AGFG1 (ArfGAP with FG repeats 1), Canis lupus

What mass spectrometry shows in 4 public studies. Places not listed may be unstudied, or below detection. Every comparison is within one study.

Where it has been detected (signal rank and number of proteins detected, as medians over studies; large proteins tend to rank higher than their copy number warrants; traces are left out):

- endothelial colony-forming cells  rank 2600 of 7200 (1 study)

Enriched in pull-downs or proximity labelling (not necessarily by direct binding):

- OSBP-TurboID vs wild-type cells without TurboID, in streptavidin pull-downs from canine MDCK cells stably expressing OSBP-TurboID-HA vs streptavidin pull-downs from wild-type canine MDCK cells without TurboID: 4.9x (n=3)
- claudin 15 pull-down vs GFP alone, in anti-GFP pull-downs from MDCK-C7 cells expressing tagged human claudins or GFP: 3x (n=4)
- Pals1-APEX2-EGFP with H2O2 (0 min) vs no-peroxide control, in streptavidin pull-downs of APEX2 proximity-labelled proteins from MDCK-II cells: quantified only in Pals1 0 min (n=3)